## Drosophila melanogaster Dmel\CG2852 Peptidyl-prolyl cis-trans isomerase

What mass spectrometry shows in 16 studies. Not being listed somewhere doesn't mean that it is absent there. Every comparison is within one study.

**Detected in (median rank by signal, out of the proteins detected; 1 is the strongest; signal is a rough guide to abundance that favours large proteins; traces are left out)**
  S2 cells; no. 14 of 1400 (1 study)
  S2 cells (Drosophila melanogaster with Cricket paralysis virus); no. 18 of 750 (2 studies, 14 to 22)
  prepupa; no. 76 of 6900 (1 study)
  testis; no. 100 of 5700 (1 study)
  larva; no. 160 of 5100 (2 studies, 130 to 190)
  whole body; no. 200 of 4300 (2 studies, 110 to 290)
  head; no. 410 of 5100 (2 studies, 350 to 470)
  flight muscle; no. 270 of 2200 (1 study)
  midgut; no. 270 of 1900 (2 studies, 210 to 320)

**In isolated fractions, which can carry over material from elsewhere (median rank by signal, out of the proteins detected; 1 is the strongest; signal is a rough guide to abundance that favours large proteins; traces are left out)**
  L2-4 cells, soluble nuclear extract; no. 12 of 3800 (1 study)
  L2-4 cells, chromatin; no. 18 of 3400 (1 study)
  L2-4 cells, membranes; no. 45 of 3900 (1 study)
  L2-4 cells, cytoplasm; no. 110 of 3300 (1 study)
  L2-4 cells, final pellet; no. 180 of 3300 (1 study)
  brain, mitochondria; no. 200 of 2000 (1 study)

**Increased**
  indirect flight muscles of adult Drosophila melanogaster | salm knockdown vs wild type | 2.3x (n=2)

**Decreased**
  fat body of third instar Drosophila melanogaster larvae | POLγ exonuclease-deficient mtDNA mutator vs tamas wild-type control | 2.1x (n=4)

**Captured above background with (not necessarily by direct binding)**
  anti-GFP pull-downs from ovaries of transgenic Drosophila melanogaster flies | eIF4AIII-GFP pull-down vs GFP alone | quantified only in eIF4AIII (n=3)
  anti-GFP pull-downs from ovaries of transgenic Drosophila melanogaster flies | Staufen-GFP pull-down vs GFP alone | quantified only in Staufen (n=3)
  streptavidin pull-downs of biotinylated proteins from Drosophila S2 cells | dSTING-MiniTurbo pull-down vs EGFP control | 2x (n=6)

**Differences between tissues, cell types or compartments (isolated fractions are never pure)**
  Drosophila melanogaster | jump muscle vs flight muscle | 2.3x higher (n=2)